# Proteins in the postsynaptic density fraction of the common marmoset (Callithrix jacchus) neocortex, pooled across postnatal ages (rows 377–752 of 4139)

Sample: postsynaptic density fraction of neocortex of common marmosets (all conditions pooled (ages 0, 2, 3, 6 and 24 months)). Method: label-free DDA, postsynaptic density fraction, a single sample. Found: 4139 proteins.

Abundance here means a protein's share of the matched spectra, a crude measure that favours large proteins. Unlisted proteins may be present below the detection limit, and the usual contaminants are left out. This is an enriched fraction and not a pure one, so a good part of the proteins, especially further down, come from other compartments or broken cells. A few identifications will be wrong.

id	protein	amount (%)
gi532290566	septin-6 isoform B	0.059
gi532512404	apoptosis-inducing factor 1, mitochondrial isoform 1 precursor	0.059
gi532512132	phosphofurin acidic cluster sorting protein 1	0.059
gi532520992	WD repeat-containing protein 47 isoform 1	0.059
gi296192233	syntaxin-1A isoform X1	0.059
gi296233125	NADH dehydrogenase [ubiquinone] 1 beta subcomplex subunit 7	0.058
gi296201221	rho GTPase-activating protein 44 isoform X1	0.058
gi532275886	excitatory amino acid transporter 2 isoform 1	0.058
gi1060944837	synaptotagmin-7	0.058
gi1060975013	LOW QUALITY PROTEIN: receptor-type tyrosine-protein phosphatase S	0.058
gi532442713	6-phosphofructokinase type C isoform 1	0.058
gi296228498	T-complex protein 1 subunit zeta	0.058
gi532513076	immunoglobulin superfamily member 21 precursor	0.058
gi296226968	cytochrome b-c1 complex subunit 7 isoform X1	0.057
gi532519736	myc box-dependent-interacting protein 1 isoform 2	0.057
gi675658609	MAGUK p55 subfamily member 2 isoform X2	0.057
gi675664833	unconventional myosin-Ib isoform X1	0.057
gi532514556	nebulette isoform 2	0.057
gi675673819	40S ribosomal protein S3a	0.057
gi296223800	fascin	0.056
gi532343747	heterogeneous nuclear ribonucleoproteins C1/C2 isoform b	0.056
gi675651692	gamma-aminobutyric acid type B receptor subunit 1	0.056
gi296198979	wiskott-Aldrich syndrome protein family member 1	0.056
gi675641216	synapsin-3 isoform X1	0.056
gi675682375	ankyrin repeat and sterile alpha motif domain-containing protein 1B isoform X1	0.056
gi296222243	NADH dehydrogenase [ubiquinone] flavoprotein 2, mitochondrial	0.056
gi675737987	LOW QUALITY PROTEIN: heat shock protein HSP 90-alpha-like	0.056
gi675644416	sideroflexin-1 isoform X2	0.056
gi675743419	tropomyosin alpha-3 chain isoform X15	0.056
gi296197022	LETM1 and EF-hand domain-containing protein 1, mitochondrial	0.056
gi532284120	membrane-associated guanylate kinase, WW and PDZ domain-containing protein 2	0.055
gi1060994162	active breakpoint cluster region-related protein	0.055
gi1060957405	V-type proton ATPase subunit C 1	0.055
gi675766132	glycerol kinase isoform X4	0.055
gi675671249	uncharacterized protein KIAA1107 homolog isoform X1	0.055
gi532508456	vigilin isoform a	0.055
gi1061015155	MICOS complex subunit MIC19 isoform X1	0.055
gi1060988084	gap junction alpha-1 protein	0.055
gi1060950908	LOW QUALITY PROTEIN: neurexin-1	0.055
gi532509328	NADH dehydrogenase [ubiquinone] 1 alpha subcomplex subunit 12 isoform a	0.055
gi675687221	LOW QUALITY PROTEIN: heat shock protein HSP 90-beta-like	0.055
gi390465116	LOW QUALITY PROTEIN: rho GTPase-activating protein 21	0.055
gi1060949591	LOW QUALITY PROTEIN: disks large-associated protein 2	0.055
gi1060966394	exocyst complex component 3	0.055
gi1060941237	acetyl-CoA acetyltransferase, mitochondrial	0.054
gi675683659	60S ribosomal protein L6	0.054
gi296191481	guanine nucleotide-binding protein G(z) subunit alpha	0.054
gi675766444	amine oxidase [flavin-containing] A	0.054
gi296212284	cullin-associated NEDD8-dissociated protein 1	0.054
gi296229150	lamin	0.054
gi296208835	ras-related protein Rap-1A	0.054
gi296193667	nucleophosmin	0.054
gi675672163	actin-binding protein anillin	0.054
gi532522220	protein LYRIC	0.054
gi675773892	NADH dehydrogenase [ubiquinone] 1 alpha subcomplex subunit 13	0.053
gi296205707	phenylalanine--tRNA ligase beta subunit isoform X1	0.053
gi390462030	LOW QUALITY PROTEIN: protein SOGA3	0.053
gi532285144	eukaryotic translation initiation factor 4 gamma 3 isoform 1	0.053
gi1060958440	raftlin	0.053
gi296196229	60S ribosomal protein L7a isoform X1	0.053
gi296230882	LOW QUALITY PROTEIN: formin-2	0.053
gi532284452	interleukin enhancer-binding factor 3 isoform d	0.053
gi532450019	ARF GTPase-activating protein GIT1 isoform 1	0.053
gi532514942	protein KIAA0284 isoform 1	0.053
gi296209931	cAMP-dependent protein kinase type II-beta regulatory subunit	0.053
gi296212827	coronin-1C	0.053
gi675746008	ras GTPase-activating protein nGAP isoform X2	0.053
gi675729887	inositol 1,4,5-trisphosphate receptor type 1 isoform X1	0.053
gi1061016038	ELKS/Rab6-interacting/CAST family member 1 isoform X1	0.053
gi325910861	nucleoside diphosphate kinase A	0.053
gi1061020833	creatine kinase B-type	0.053
gi296192280	14-3-3 protein gamma	0.053
gi296218076	mitochondrial carrier homolog 2 isoform X1	0.053
gi532448217	dynein light chain 2, cytoplasmic	0.053
gi1060972513	regulator of nonsense transcripts 1 isoform X1	0.052
gi532510754	lethal(2) giant larvae protein homolog 1	0.052
gi1060931379	ADP/ATP translocase 3	0.052
gi1060997397	misshapen-like kinase 1 isoform X1	0.052
gi1060956787	rho GTPase-activating protein 39 isoform X2	0.052
gi296198518	adhesion G protein-coupled receptor B3 isoform X1	0.052
gi296213430	peptidyl-prolyl cis-trans isomerase B	0.052
gi1061015727	ATP-dependent 6-phosphofructokinase, muscle type	0.052
gi296231003	vacuolar protein sorting-associated protein 35	0.052
gi532449211	serine/threonine-protein phosphatase PP1-alpha catalytic subunit isoform 1	0.052
gi532512926	intersectin-2 isoform 1	0.052
gi296193889	peroxisomal multifunctional enzyme type 2 isoform X1	0.052
gi296225196	transforming protein RhoA	0.052
gi296235743	UDP-N-acetylglucosamine--peptide N-acetylglucosaminyltransferase 110 kDa subunit isoform X1	0.052
gi675656929	solute carrier family 12 member 5 isoform X1	0.052
gi1060976117	cytochrome b-c1 complex subunit Rieske, mitochondrial	0.052
gi1060932431	septin-4 isoform X1	0.052
gi532523836	exocyst complex component 6B	0.052
gi675721349	CB1 cannabinoid receptor-interacting protein 1 isoform X1	0.052
gi167045819	filamin A, alpha isoform 2 (predicted)	0.051
gi296212130	dynactin subunit 2 isoform X3	0.051
gi532513446	src substrate cortactin isoform a	0.051
gi390461946	60S ribosomal protein L7	0.051
gi675723345	EH domain-containing protein 3	0.051
gi390466235	phospholipid phosphatase-related protein type 4	0.051
gi296210072	F-actin-capping protein subunit alpha-2 isoform X2	0.051
gi532517424	NAD-dependent protein deacetylase sirtuin-2 isoform 1	0.051
gi1061018590	RIMS-binding protein 2	0.05
gi532509638	microtubule-associated protein 1S	0.05
gi1060936713	mitogen-activated protein kinase 1	0.05
gi1060959163	astrotactin-1	0.05
gi532516978	fragile X mental retardation protein 1 isoform ISO9	0.05
gi1061013371	peptidyl-prolyl cis-trans isomerase A isoform X1	0.049
gi296208769	adenosylhomocysteinase 2 isoform X1	0.049
gi675721947	girdin isoform X2	0.049
gi296193561	clathrin light chain B isoform X2	0.049
gi1061015040	UPF0606 protein KIAA1549 homolog isoform X1	0.049
gi1060942112	LOW QUALITY PROTEIN: metabotropic glutamate receptor 5	0.049
gi1060981622	adhesion G protein-coupled receptor L3 isoform X1	0.049
gi1060952795	dihydropyrimidinase-related protein 5	0.049
gi1060992918	ral GTPase-activating protein subunit beta isoform X1	0.049
gi532520228	tripeptidyl-peptidase 2	0.049
gi296191294	LOW QUALITY PROTEIN: voltage-dependent N-type calcium channel subunit alpha-1B	0.049
gi296222447	cadherin-2 isoform X1	0.049
gi296215113	exocyst complex component 5 isoform X2	0.049
gi675642346	guanine nucleotide-binding protein G(I)/G(S)/G(T) subunit beta-2	0.049
gi675710932	sideroflexin-3	0.049
gi675665700	actin-related protein 2/3 complex subunit 2 isoform X1	0.049
gi1061013531	lanC-like protein 2	0.049
gi675672999	diacylglycerol kinase beta isoform X1	0.049
gi532292032	neurocan core protein precursor	0.049
gi675657292	guanine nucleotide-binding protein G(s) subunit alpha isoforms XLas isoform X1	0.049
gi296193719	heat shock 70 kDa protein 4 isoform X1	0.048
gi1060936538	LOW QUALITY PROTEIN: protein-methionine sulfoxide oxidase MICAL3	0.048
gi1061019725	cyclin-dependent kinase-like 5	0.048
gi532446747	cyclin-G-associated kinase	0.048
gi1060942826	eukaryotic translation initiation factor 4 gamma 2 isoform X2	0.048
gi296213717	cytochrome c oxidase subunit 5A, mitochondrial	0.048
gi532441105	voltage-gated potassium channel subunit beta-2 isoform 1	0.048
gi675647331	rap guanine nucleotide exchange factor 2 isoform X4	0.048
gi296230268	poly	0.048
gi1061006340	X-ray repair cross-complementing protein 5	0.048
gi532523130	glutamate receptor 3 isoform 2 precursor	0.048
gi296202380	serine/arginine-rich splicing factor 1	0.048
gi722490420	cytochrome c oxidase subunit II (mitochondrion)	0.048
gi532344533	protein kinase C beta type isoform 2	0.048
gi296195082	ectonucleotide pyrophosphatase/phosphodiesterase family member 6	0.047
gi532515998	PH and SEC7 domain-containing protein 1 isoform 1	0.047
gi1061019732	40S ribosomal protein S4, X isoform	0.047
gi296233579	cytochrome c oxidase subunit 6B1	0.047
gi532288512	182 kDa tankyrase-1-binding protein	0.047
gi296231010	dnaJ homolog subfamily A member 2	0.047
gi532276178	numb-like protein	0.047
gi296206056	WD repeat-containing protein 37 isoform X2	0.047
gi572171671		0.047
gi675649043	ras GTPase-activating protein-binding protein 2	0.047
gi675650712	histone H2B type 1-K	0.046
gi296206064	presequence protease, mitochondrial isoform X1	0.046
gi296200170	serine/threonine-protein kinase PAK 7	0.046
gi675661885	paraspeckle component 1	0.046
gi296228295	cytoplasmic dynein 1 light intermediate chain 1	0.046
gi675766351	probable ubiquitin carboxyl-terminal hydrolase FAF-X isoform X2	0.046
gi532519102	EF-hand domain-containing protein D2	0.046
gi532510940	inositol-trisphosphate 3-kinase A	0.046
gi532282834	AP-3 complex subunit delta-1 isoform 3	0.046
gi353558885	Tripartite motif-containing protein 2	0.046
gi1060972295	LOW QUALITY PROTEIN: far upstream element-binding protein 2, partial	0.046
gi1060931222	LOW QUALITY PROTEIN: myelin-associated glycoprotein	0.046
gi675720865	rab11 family-interacting protein 5 isoform X1	0.046
gi532518664	coronin-2B isoform 1	0.046
gi1060952789	microtubule-associated protein RP/EB family member 3 isoform X1	0.046
gi1060956994	LOW QUALITY PROTEIN: brain-specific angiogenesis inhibitor 1	0.046
gi532517748	fatty acid synthase	0.045
gi296219361	40S ribosomal protein S2	0.045
gi296221101	alpha-centractin	0.045
gi296197664	V-type proton ATPase subunit G 2	0.045
gi675693142	inverted formin-2 isoform X1	0.045
gi296190272	clathrin light chain A isoform X2	0.045
gi296231337	V-type proton ATPase subunit d 1	0.045
gi675693059	kinesin light chain 1 isoform X21	0.045
gi532514220	serine/threonine-protein kinase BRSK1	0.045
gi532213849	eukaryotic translation initiation factor 4 gamma 1 isoform 5	0.045
gi296206714	40S ribosomal protein S11-like	0.045
gi675694619	thy-1 membrane glycoprotein	0.045
gi296204448	metaxin-2 isoform X1	0.045
gi675740399	DNA topoisomerase 2-beta isoform X1	0.045
gi532524080	sodium/calcium exchanger 2 precursor	0.045
gi675673469	disintegrin and metalloproteinase domain-containing protein 22 isoform X1	0.045
gi675724464	visinin-like protein 1	0.044
gi532443001	beta-soluble NSF attachment protein	0.044
gi532276392	gelsolin isoform c	0.044
gi532517336	disks large-associated protein 4 isoform a	0.044
gi390467981	protein phosphatase 1 regulatory subunit 12A isoform X3	0.044
gi532282214	voltage-dependent R-type calcium channel subunit alpha-1E isoform 1	0.044
gi532215997	drebrin-like protein isoform b	0.044
gi296226469	V-type proton ATPase subunit H isoform X1	0.044
gi675718609	type I inositol 3,4-bisphosphate 4-phosphatase isoform X6	0.044
gi296213086	60S acidic ribosomal protein P0	0.044
gi532519170	rho guanine nucleotide exchange factor 7 isoform b	0.044
gi675697291	caseinolytic peptidase B protein homolog isoform X2	0.044
gi675638037	ELAV-like protein 2 isoform X3	0.044
gi675637604	tight junction protein ZO-2 isoform X1	0.044
gi1060964810	hyaluronan and proteoglycan link protein 1	0.044
gi675747993	serine/threonine-protein kinase MRCK alpha isoform X9	0.044
gi532522440	phosphatidylinositol 4-phosphate 5-kinase type-1 gamma isoform 2	0.044
gi1060940989	LOW QUALITY PROTEIN: protein AHNAK2	0.044
gi1060971792	AP-2 complex subunit alpha-1 isoform X2	0.044
gi296214036	guanine nucleotide-binding protein subunit beta-5 isoform X2	0.044
gi675724732	14-3-3 protein theta	0.044
gi532334653	1-phosphatidylinositol 4,5-bisphosphate phosphodiesterase delta-3	0.044
gi675713109	kelch repeat and BTB domain-containing protein 11	0.043
gi675657475	elongation factor 1-alpha 2	0.043
gi1061011077	CTP synthase 1	0.043
gi1060963791	heterogeneous nuclear ribonucleoprotein H isoform X1	0.043
gi296206333	abl interactor 1 isoform X1	0.043
gi296206873	LOW QUALITY PROTEIN: E3 ubiquitin-protein ligase UBR4	0.043
gi675690608	C-1-tetrahydrofolate synthase, cytoplasmic	0.043
gi675638135	dnaJ homolog subfamily A member 1	0.043
gi296193157	dihydropyrimidinase-related protein 3 isoform X1	0.043
gi1060941602	probable ATP-dependent RNA helicase DDX6	0.043
gi390467542	dynamin-1-like protein isoform X7	0.043
gi675754941	ATP synthase subunit O, mitochondrial isoform X1	0.043
gi1060992804	proto-oncogene tyrosine-protein kinase Src isoform X1	0.043
gi532448845	serine/threonine-protein kinase TAO2 isoform 2	0.043
gi390477803	enhancer of mRNA-decapping protein 4 isoform X2	0.043
gi532521786	bifunctional glutamate/proline--tRNA ligase	0.043
gi1061006882	mitochondrial fission factor isoform X4	0.043
gi532521934	programmed cell death 6-interacting protein isoform 1	0.043
gi296222312	myosin regulatory light polypeptide 9 isoform X1	0.043
gi532285566	pleckstrin homology domain-containing family A member 5 isoform 4	0.043
gi296227235	NADH dehydrogenase [ubiquinone] 1 beta subcomplex subunit 9	0.043
gi1060938161	pyruvate kinase PKM isoform X1	0.042
gi296192709	teneurin-2 isoform X1	0.042
gi675656506	glycogen phosphorylase, brain form	0.042
gi675704849	TBC1 domain family member 24 isoform X1	0.042
gi675663625	interferon-inducible double-stranded RNA-dependent protein kinase activator A	0.042
gi532442063	AP-1 complex subunit beta-1 isoform a	0.042
gi1060933915	methylglutaconyl-CoA hydratase, mitochondrial isoform X1	0.042
gi675728038	dedicator of cytokinesis protein 3 isoform X1	0.042
gi296205138	E3 ubiquitin-protein ligase HECW2	0.042
gi532504013	twinfilin-2	0.042
gi296230448	NADH-cytochrome b5 reductase 1	0.042
gi532521308	disks large homolog 1 isoform 1	0.042
gi675659115	probable ATP-dependent RNA helicase DDX5	0.042
gi532283964	reticulon-3 isoform e	0.041
gi532202281	rho GTPase-activating protein 35	0.041
gi296189680	guanine nucleotide-binding protein G(q) subunit alpha	0.041
gi390460228	neuronal membrane glycoprotein M6-a isoform X2	0.041
gi675673847	neuronal cell adhesion molecule isoform X1	0.041
gi296191904	mitochondrial import receptor subunit TOM22 homolog	0.041
gi296191727	14-3-3 protein eta	0.041
gi675644705	long-chain-fatty-acid--CoA ligase 6 isoform X1	0.041
gi390469996	NADH dehydrogenase [ubiquinone] 1 subunit C2	0.041
gi296204952	actin-related protein 3	0.041
gi675707122	eukaryotic translation initiation factor 3 subunit C isoform X1	0.041
gi532513496	eukaryotic translation initiation factor 3 subunit B	0.04
gi296225455	voltage-dependent calcium channel subunit alpha-2/delta-3 isoform X1	0.04
gi675742868	sorting nexin-27 isoform X1	0.04
gi532272132	dedicator of cytokinesis protein 10	0.04
gi1060935144	tropomodulin-1 isoform X1	0.04
gi296204797	voltage-dependent L-type calcium channel subunit beta-4 isoform X1	0.04
gi296218505	elongation factor 1-gamma	0.04
gi390459533	receptor of activated protein C kinase 1	0.04
gi532337601	armadillo repeat protein deleted in velo-cardio-facial syndrome	0.04
gi296192270	malate dehydrogenase, mitochondrial	0.04
gi1060987886	tyrosine-protein kinase Fyn isoform X1	0.04
gi675680173	citrate synthase, mitochondrial	0.04
gi296203704	neurobeachin isoform X4	0.04
gi296225271	guanine nucleotide-binding protein G(i) subunit alpha-2	0.04
gi532504872	RNA-binding protein 14 isoform 1	0.04
gi675659604	mitochondrial Rho GTPase 1 isoform X2	0.04
gi675731035	MICOS complex subunit MIC25 isoform X1	0.04
gi296202145	ubiquitin-40S ribosomal protein S27a	0.04
gi675756243	NADH dehydrogenase [ubiquinone] iron-sulfur protein 7, mitochondrial	0.04
gi675656744	ganglioside-induced differentiation-associated protein 1-like 1	0.04
gi532508334	mitofusin-2	0.04
gi532329543	serine/threonine-protein phosphatase 2A 56 kDa regulatory subunit gamma isoform isoform f	0.04
gi1060945187	opioid-binding protein/cell adhesion molecule isoform X2	0.039
gi296231243	aspartate aminotransferase, mitochondrial	0.039
gi296230968	exocyst complex component 8	0.039
gi532512040	protein KIAA1045	0.039
gi532346601	phosphatase and actin regulator 1	0.039
gi532521118	contactin-2 precursor	0.039
gi296194616	NADH dehydrogenase [ubiquinone] iron-sulfur protein 4, mitochondrial isoform X1	0.039
gi1060955511	glycogen synthase kinase-3 beta isoform X1	0.039
gi296205909	ephexin-1 isoform X2	0.039
gi532337963	dihydropyrimidinase-related protein 1 isoform 2	0.039
gi1061020821	60S ribosomal protein L10 isoform X2	0.039
gi532513598	disabled homolog 2-interacting protein isoform 1	0.039
gi532449197	heterogeneous nuclear ribonucleoprotein Q isoform 1	0.039
gi1060932811	noelin-like	0.039
gi1061019522	SH3 domain-containing kinase-binding protein 1	0.039
gi675739844	dnaJ homolog subfamily C member 13 isoform X1	0.039
gi296220411	calcium uniporter protein, mitochondrial isoform X1	0.038
gi675759204	SURP and G-patch domain-containing protein 2 isoform X1	0.038
gi675674886	single-stranded DNA-binding protein, mitochondrial isoform X2	0.038
gi532452889	alpha-enolase isoform 1	0.038
gi675662040	APC membrane recruitment protein 2 isoform X1	0.038
gi1060970825	voltage-dependent P/Q-type calcium channel subunit alpha-1A, partial	0.038
gi1060998742	cAMP-dependent protein kinase type I-alpha regulatory subunit	0.038
gi296199048	myristoylated alanine-rich C-kinase substrate	0.038
gi532504646	myosin light chain 6B	0.038
gi296208305	adenylate kinase isoenzyme 5 isoform X1	0.038
gi532518802	metabotropic glutamate receptor 3 precursor	0.038
gi296199284	40S ribosomal protein S12	0.038
gi675709637	transcription factor A, mitochondrial	0.038
gi296235150	pyruvate dehydrogenase kinase, isozyme 3 isoform X1	0.038
gi675649194	protein RUFY3 isoform X8	0.038
gi675762489	AP-2 complex subunit sigma	0.038
gi296214170	regulator of microtubule dynamics protein 3 isoform X2	0.038
gi390459074	actin-related protein 2/3 complex subunit 1A isoform X2	0.038
gi675768055	phosphoglycerate kinase 1	0.038
gi1060941272	radixin isoform X1	0.038
gi675770995	rab GDP dissociation inhibitor alpha	0.038
gi1060957390	regulating synaptic membrane exocytosis protein 2	0.037
gi1061009458	junctional protein associated with coronary artery disease isoform X1	0.037
gi532342253	tyrosine-protein phosphatase non-receptor type substrate 1 precursor	0.037
gi675718921	mitogen-activated protein kinase kinase kinase kinase 4 isoform X3	0.037
gi532517140	phenylalanine--tRNA ligase alpha subunit	0.037
gi296221886	calcium uptake protein 3, mitochondrial isoform X1	0.037
gi296225987	dolichyl-diphosphooligosaccharide--protein glycosyltransferase subunit 1	0.037
gi296193820	solute carrier family 12 member 2 isoform X1	0.037
gi675657675	platelet-activating factor acetylhydrolase IB subunit alpha	0.037
gi296210004	dedicator of cytokinesis protein 4 isoform X2	0.037
gi296213654	neuroplastin isoform X1	0.037
gi675748513	cysteine and glycine-rich protein 1	0.037
gi390459183	gamma-aminobutyric acid receptor subunit beta-2 isoform X2	0.037
gi532284832	C-Jun-amino-terminal kinase-interacting protein 3 isoform 1	0.037
gi675687000	myelin expression factor 2 isoform X1	0.037
gi675705692	dnaJ homolog subfamily A member 3, mitochondrial isoform X1	0.037
gi390464779	lanC-like protein 1 isoform X1	0.037
gi532520188	ADP/ATP translocase 1	0.037
gi532517785	heterochromatin protein 1-binding protein 3	0.037
gi675672807	MAGUK p55 subfamily member 6 isoform X2	0.037
gi296230484	plasma membrane calcium-transporting ATPase 4 isoform X3	0.037
gi532523428	ataxin-2-like protein isoform A	0.037
gi532287784	dihydropyrimidinase-related protein 1 isoform 1	0.037
gi296233039	peroxiredoxin-2	0.037
gi532333613	pyruvate dehydrogenase protein X component, mitochondrial isoform 1 precursor	0.037
gi532524672	cofilin-1	0.037
gi296223696	actin-related protein 2 isoform X1	0.036
gi532523698	MAP7 domain-containing protein 1	0.036
gi296194999	tubulin polymerization-promoting protein	0.036
gi532501852	coronin-1B	0.036
gi675649686	phospholipid-transporting ATPase IA isoform X2	0.036
gi1060939397	rho GTPase-activating protein 5	0.036
gi1060963262	LOW QUALITY PROTEIN: transcriptional activator protein Pur-alpha	0.036
gi296226731	ganglioside-induced differentiation-associated protein 1	0.036
gi675663845	cytoplasmic dynein 1 intermediate chain 2 isoform X8	0.036
gi532272836	rho-related GTP-binding protein RhoG precursor	0.036
gi1060940928	LOW QUALITY PROTEIN: reticulon-1	0.036
gi296230307	protein enabled homolog isoform X6	0.036
gi675644606	S-phase kinase-associated protein 1	0.036
gi675652340	60S ribosomal protein L10a	0.036
gi532289242	disheveled-associated activator of morphogenesis 1 isoform 1	0.036
gi1061005830	ras-associated and pleckstrin homology domains-containing protein 1	0.036
gi532513702	tetratricopeptide repeat protein 7B	0.035
gi675668727	mitochondrial fission regulator 1-like isoform X1	0.035
gi1060993603	breast carcinoma-amplified sequence 1 isoform X3	0.035
gi1060975487	intercellular adhesion molecule 5	0.035
gi1060943239	caprin-1	0.035
gi532275556	protein furry homolog	0.035
gi1060954796	membrane-associated guanylate kinase, WW and PDZ domain-containing protein 1	0.035
gi1060934392	guanine deaminase	0.035
gi675698665	40S ribosomal protein S13	0.035
gi296192935	NADH dehydrogenase [ubiquinone] 1 alpha subcomplex subunit 2 isoform X2	0.035
gi675646566	LOW QUALITY PROTEIN: eukaryotic initiation factor 4A-II-like	0.035
gi1060951446	septin-10 isoform X1	0.035
gi296228392	WD repeat-containing protein 48 isoform X2	0.035
gi296234343	60S ribosomal protein L13a isoform X1	0.035
gi296221801	leucine-rich repeat LGI family member 3	0.035
gi532444627	beta-adrenergic receptor kinase 1	0.035
gi296220643	CDGSH iron-sulfur domain-containing protein 1	0.035
gi1060946636	glutamate dehydrogenase 1, mitochondrial	0.034
gi1060993557	probable phospholipid-transporting ATPase IIA	0.034
gi532506595	endophilin-A2 isoform 1	0.034
gi296197873	40S ribosomal protein S18	0.034
gi532275516	NADH dehydrogenase [ubiquinone] flavoprotein 3, mitochondrial isoform a precursor	0.034
gi1060961243	kinesin-like protein KIF21B	0.034
gi296202196	fructose-bisphosphate aldolase C	0.034
gi675655755	casein kinase II subunit alpha isoform X1	0.034
gi1060968869	cadherin-13 isoform X1	0.034